Title: Phosphorylase b kinase regulatory subunit beta (Phkb) in Mus musculus [Q7TSH2]

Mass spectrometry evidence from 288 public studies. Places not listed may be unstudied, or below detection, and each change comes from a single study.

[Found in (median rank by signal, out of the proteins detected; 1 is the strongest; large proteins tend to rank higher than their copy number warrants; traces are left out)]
rectus femoris muscle: #130 of 2700 (1 study)
extensor digitorum longus muscle: #190 of 3400 (2 studies, 140 to 250)
muscle: #200 of 3500 (3 studies, 93 to 500)
quadriceps muscle: #220 of 3100 (3 studies, 130 to 320)
gastrocnemius muscle: #210 of 2300 (8 studies, middle half 160 to 270)
triceps brachii muscle: #200 of 2000 (1 study)
skeletal muscle: #350 of 3200 (17 studies, middle half 220 to 520)
flexor digitorum brevis muscle: #330 of 1700 (1 study)
cortical astrocytes: #690 of 6500 (1 study)
tibialis anterior muscle: #420 of 1900 (4 studies, 270 to 700)
diaphragm: #920 of 6100 (1 study)
soleus muscle: #810 of 4500 (6 studies, 340 to 1200)
heart left ventricle: #980 of 5100 (2 studies, 940 to 1000)
subcutaneous adipose tissue: #1200 of 6200 (2 studies, 760 to 1700)
nucleus accumbens: #1200 of 5400 (1 study)
skeletal muscle fibers: #630 of 1200 (2 studies, 380 to 880)
midbrain: #1400 of 5100 (1 study)
astrocytes: #1700 of 6800 (2 studies)
forebrain: #1800 of 7600 (1 study)
N9 microglia: #1700 of 6300 (1 study)
gonadal white adipocytes: #2100 of 7600 (1 study)
glomeruli: #2400 of 9700 (1 study)
adipose tissue: #2000 of 6500 (1 study)
thalamus: #2400 of 8800 (1 study)
cerebellum: #2100 of 6700 (4 studies, 1600 to 3000)
cortical GFP-negative cells: #1800 of 4700 (1 study)
spinal cord neural stem cells: #2000 of 5400 (1 study)
cardiomyocytes: #2000 of 5800 (2 studies, 1700 to 2300)
spinal cord stem cell cultures: #1900 of 4900 (1 study)
bone marrow neutrophils: #1800 of 4200 (1 study)
cerebral cortex: #2300 of 6700 (6 studies, 1600 to 3700)
hippocampal slice culture: #1200 of 1800 (1 study)
visceral adipose tissue: #2200 of 6400 (2 studies, 1900 to 2600)
lens fiber cells: #1400 of 2300 (1 study)
hepatocytes: #2300 of 6600 (3 studies, 1400 to 4000)
liver: #2100 of 5300 (63 studies, middle half 1700 to 2400)
striatum: #2400 of 6500 (5 studies, 1800 to 3800)
brown adipose tissue: #2000 of 4700 (8 studies, middle half 1400 to 2800)
NSC-34 cells: #2400 of 6300 (1 study)
lung neutrophils: #1900 of 4200 (1 study)
left ventricle: #2100 of 4800 (5 studies, 1700 to 3400)
left atrium: #2200 of 5300 (2 studies, 2100 to 2200)
right atrium: #2300 of 5500 (2 studies, 2200 to 2300)
brain: #2400 of 6000 (25 studies, middle half 1800 to 3200)
subcutaneous white adipose tissue: #2400 of 6100 (3 studies, 2000 to 2700)
right ventricle: #2200 of 4900 (3 studies, 2000 to 2700)
muscle-tendon junction: #1900 of 3400 (1 study)
thoracic aorta: #2900 of 7900 (1 study)
bone marrow: #2900 of 7600 (2 studies, 1900 to 4000)
heart: #2300 of 4500 (19 studies, middle half 1500 to 2600)
hypothalamus: #2800 of 6700 (4 studies, 1200 to 3100)
gonadal adipose tissue: #2800 of 6400 (1 study)
epididymal white adipose tissue: #3000 of 6700 (2 studies, 2100 to 3900)
nucleus pulposus: #2400 of 4300 (1 study)
prefrontal cortex: #3000 of 6300 (2 studies, 2500 to 3400)
B16-F10 cells: #3300 of 7400 (1 study)
pelvis: #3000 of 6100 (1 study)
B cells: #3400 of 7500 (1 study)
MH22a cells: #3100 of 6300 (1 study)
spleen: #3400 of 7600 (4 studies, 2000 to 5400)
podocytes: #3400 of 7400 (1 study)
hippocampus: #2900 of 5300 (19 studies, middle half 2400 to 3300)
bone marrow inflammatory monocytes: #3400 of 6700 (1 study)
cardiac outflow tract: #3300 of 6200 (1 study)
MutuDC cells: #3300 of 6400 (1 study)
embryo head: #3600 of 7400 (1 study)
bone marrow-derived macrophages: #3400 of 6500 (3 studies, 2500 to 3600)
leukemia stem cells: #3200 of 6100 (2 studies, 2100 to 4400)
pancreatic islets: #3800 of 8500 (2 studies, 3600 to 4100)
lung fibroblasts: #3500 of 7100 (1 study)
hippocampal neurons: #3600 of 7300 (2 studies, 3500 to 3700)
brain endothelial cells: #3300 of 5800 (2 studies, 2500 to 4100)
C2C12 cells: #3400 of 6100 (2 studies, 2800 to 4100)
fibroblasts: #4100 of 7900 (1 study)
colon epithelial cells: #3900 of 7300 (2 studies, 3600 to 4200)
embryonic fibroblasts: #3800 of 6900 (5 studies, 2300 to 4600)
preosteoclasts: #3500 of 5600 (1 study)
retina: #4000 of 7300 (1 study)
large intestine: #4000 of 7300 (1 study)
pancreas: #4200 of 7900 (1 study)
embryonic stem cells: #4000 of 7200 (3 studies, 3500 to 5400)
microglia: #3900 of 6700 (6 studies, 2700 to 5100)
lung: #4100 of 7400 (8 studies, middle half 3500 to 4700)
blood myeloid cells: #3700 of 6000 (1 study)
AML cells: #3700 of 5600 (1 study)
kidney: #4000 of 6600 (9 studies, middle half 2300 to 4600)
skin fibroblasts: #3600 of 5400 (1 study)
mammary xenograft tumor (Homo sapiens with Mus musculus): #4500 of 8300 (1 study)
sciatic nerve: #4300 of 7000 (3 studies, 3100 to 4600)
stomach: #4600 of 7700 (2 studies, 3700 to 5500)
muscle stem cells: #4400 of 6900 (1 study)
cultured microglia: #4400 of 7000 (1 study)
hematopoietic progenitor cells: #4300 of 6600 (1 study)
CD8+ T cells: #4700 of 7700 (1 study)
NIH-3T3 cells: #4400 of 6800 (1 study)
RAW264.7 cells: #4200 of 6200 (1 study)
spinal cord macrophages: #5000 of 8400 (1 study)
anterior presomitic mesoderm: #4800 of 7800 (1 study)
dorsal root ganglion: #5100 of 8800 (2 studies, 4900 to 5400)
blood progenitor cells: #5000 of 8300 (1 study)
lymph node T cells: #4800 of 7000 (1 study)
testis: #5400 of 8600 (3 studies, 4800 to 6600)
primary neurons: #5700 of 9200 (1 study)
IMG microglial cells: #5100 of 7300 (1 study)
somites: #5300 of 7800 (1 study)
hepatoma cells: #5800 of 8600 (1 study)
cortical neurons: #5900 of 8600 (1 study)

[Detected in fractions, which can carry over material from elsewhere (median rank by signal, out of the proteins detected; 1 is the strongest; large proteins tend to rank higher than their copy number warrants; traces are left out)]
gastrocnemius muscle, soluble fraction: #62 of 4300 (1 study)
skeletal muscle, cytosol: #86 of 1500 (1 study)
brain endothelial cells, extracellular vesicles: #320 of 4900 (1 study)
skeletal muscle, myofibrillar fraction: #180 of 1100 (1 study)
skeletal muscle, insoluble fraction: #260 of 1800 (1 study)
skeletal muscle, soluble fraction: #400 of 3100 (1 study)
heart left ventricle, soluble fraction: #960 of 5500 (1 study)
spinal cord, insoluble fraction: #1000 of 3800 (1 study)
cerebral cortex, synaptoneurosomes: #1700 of 8600 (1 study)
liver, cytoplasm: #1700 of 6600 (1 study)
hippocampus, cytosol: #2300 of 7800 (1 study)

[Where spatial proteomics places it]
cytoplasm (UniProt gives cell membrane): liver

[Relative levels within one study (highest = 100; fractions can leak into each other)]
left atrium 100, right atrium 85, right ventricle 41, left ventricle 26
liver 100, brain 72, kidney 48
skeletal muscle 100, bone marrow 13, brain 11, heart 10, down to small intestine 4
sciatic nerve 100, dorsal spinal cord 85, paw skin 53, dorsal root ganglion 47
fractions of neural stem cells: cytosol 100, whole 69, nucleus 24
fractions of 4T1 cells: small extracellular vesicles 100, large extracellular vesicles 83, 2800 g pellet 56, blebbisomes 28

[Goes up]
brain of C57BL/6J mice; 4 weeks vs 1 week of age: 1.7× (n=9)
C2C12 mouse myoblast cell lysates; Igf2 GGCT motif deletion vs wild type: 2.1×
mouse EPP2 pancreatic cancer cells with doxycycline-induced Cas9; 50 nM rapamycin (40 h) vs DMSO in Ctu1 knockout cells: 1.7× (n=5)
mouse EPP2 pancreatic cancer cells with doxycycline-induced Cas9; 50 nM rapamycin (40 h) vs DMSO in Elp3 knockout cells: 1.7× (n=5)
mouse embryonic stem cell-derived gastruloids; 120 h vs 0 h: 1.6× (n=3)
kidney of C57BL/6J mice; 4 weeks vs 1 week of age: 1.8× (n=10)
liver of male C57BL/6 mice; NPLC0393 vs no NPLC0393, both with CCl4: 1.3× (n=3)

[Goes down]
whole aorta of Srf-floxed mice treated with tamoxifen; angiotensin II infusion vs no angiotensin II, in control mice: 1.9× (n=6)
primary B cells from mouse lymph nodes; activated vs naive: quantified only in Naive (n=3)
FACS-sorted blood progenitor cells from mice; GATA-2 -77 enhancer mutant vs wild type: 1.7× (n=3)
EpCAM+ colonic epithelial cells sorted from distal colon of C57BL/6 mice; wild-type C. rodentium-attached cells (6 dpi) vs uninfected: 1.5× (n=3)
gastrocnemius muscle of adult male mice; COX10 knockout vs wild type: 3.1× (n=3)
primary hepatocytes isolated from mouse liver, cultured; Lrrc58 siRNA B vs scramble siRNA: 1.3× (n=5)
left ventricle of young adult female C57BL/6JArc mice; polypharmacy vs control, young females: 1.7× (n=5)
left ventricle of old female C57BL/6JArc mice; polypharmacy vs control, old females: 1.5× (n=5)
left ventricle of old male C57BL/6JArc mice; polypharmacy vs control, old males: 1.6× (n=7)
leukemia stem cell-enriched GFP+Kit+ bone marrow cells from mice transplanted with LSK cells transduced with an oncogene; AML1-ETO-driven vs MLL-AF9-driven leukemia: 2.5× (n=4)
liver of male C57BL/6 mice; CCl4 vs olive oil control: 1.5× (n=3)
livers of adult female mice after 24 h fasting; hepatocyte Tsc1 knockout with RagA GTP vs wild type: 1.4× (n=4)
liver of mice; liver-specific Lonp1 knockout vs wild type: 2× (n=3)
cytoplasmic fraction of livers from 3-month-old C57BL/6 mice; hepatocyte-specific Atg7 knockout vs control: 1.5×
liver of mice; long-acting glucagon analogue vs vehicle, chow diet: quantified only in chow vehicle (n=4)
mouse RAW264.7 macrophage cell line; IFN-γ and LPS (24 h) vs untreated: 5.4× (n=3, technical repeats)
right ventricle of mice; Pkp2 conditional knockout vs control: 1.3× (n=5)
tibialis anterior skeletal muscle of adult mice; p300/CBP double knockout (day 5) vs wild type: 1.6× (n=3)
skeletal muscle of C57BL/6N mice; CAG-TFAM overexpression vs control: 4.4× (n=4)
back skin of adult mice; imiquimod with vehicle gel vs vehicle gel only: 1.5× (n=6)

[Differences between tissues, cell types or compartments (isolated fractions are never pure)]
Mus musculus; GFP-positive interneurons vs GFP-negative cells, both sham: 8.6× higher (n=6)
Mus musculus; dorsal spinal cord vs dorsal root ganglia: 1.8× higher (n=6)
Mus musculus; kidney vs brain: 1.4× lower (n=2)
Mus musculus; kidney vs brain: 1.5× lower (n=2)
Mus musculus nuclear extract; kidney vs liver, ZT7: 4.5× lower (n=3)
heart tissue of mice; left atrium vs left ventricle: 3.8× higher (n=3)
Mus musculus; liver vs brain: 1.4× higher (n=2)
Mus musculus nuclear extract; lung vs liver, ZT7: 4.3× lower (n=3)
mouse neural stem cells; nucleus vs whole cell input: 2.9× lower (n=4)
mouse neural stem cells; nucleus vs cytosol: 4.3× lower (n=4)
myosin-heavy-chain-immunolabeled, laser-microdissected skeletal muscle fibers from soleus and tibialis anterior of wild-type mice; type IIb vs type I fibers: 8× higher (n=15)
myosin-heavy-chain-immunolabeled, laser-microdissected skeletal muscle fibers from soleus and tibialis anterior of wild-type mice; type IIx vs type I fibers: 3.7× higher (n=13)
myosin-heavy-chain-immunolabeled, laser-microdissected skeletal muscle fibers from soleus and tibialis anterior of wild-type mice; type IIx vs type IIb fibers: 1.8× lower (n=13)
soleus muscle of mice, dissected into parts; tendon vs central muscle: 2.4× lower (n=4)

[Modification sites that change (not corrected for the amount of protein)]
S19 phosphorylation (Q7TSH2): 3T3-L1 adipocytes differentiated in culture from fibroblasts; BCNU and auranofin (2 h) vs untreated, both stimulated with insulin: 2.1× higher (n=4)
S19 phosphorylation (Q7TSH2): 3T3-L1 adipocytes differentiated in culture from fibroblasts; insulin stimulation vs no insulin, both untreated: 3× lower (n=4)
S19 phosphorylation (Q7TSH2): mouse 3T3-L1 adipocytes differentiated in culture; insulin (100 nM, 10 min) vs no insulin, in control cells: 3.9× lower (n=6)
S19 phosphorylation (Q7TSH2): mouse 3T3-L1 adipocytes differentiated in culture; insulin (100 nM, 10 min) vs no insulin, in dexamethasone-treated cells: 2.3× lower (n=4)
S19 phosphorylation (Q7TSH2): mouse 3T3-L1 adipocytes differentiated in culture; insulin (100 nM, 10 min) vs no insulin, in MPQ-treated cells: 4.6× lower (n=4)
S19 phosphorylation (Q7TSH2): mouse 3T3-L1 adipocytes differentiated in culture; TNF vs untreated, both unstimulated: 2.5× lower (n=4)
S19 phosphorylation (Q7TSH2): muscle bundles of mice; compound 258 (30 min) vs vehicle (30 min): 2.8× higher (n=5)
S19 phosphorylation (Q7TSH2): isolated pancreatic islets of mice; norepinephrine (30 min) vs untreated: 1.4× lower (n=3)
S4 phosphorylation (Q7TSH2): 3T3-L1 adipocytes differentiated in culture from fibroblasts; BCNU and auranofin (2 h) vs untreated, both stimulated with insulin: 1.5× higher (n=4)
S4 phosphorylation (Q7TSH2): mouse NIH3T3 cell clones stably expressing human Erk1; BVD-523 vs no inhibitor, Erk1 R84S, day 3: 2× higher (n=3)
S693 phosphorylation (Q7TSH2): liver of mice; long-acting glucagon analogue vs vehicle, chow diet: 3.5× lower (n=4)
S693 phosphorylation (Q7TSH2): mouse NIH3T3 cell clones stably expressing human Erk1; day 3 vs day 1 after plating, Erk1 R84H: 2.3× lower (n=3)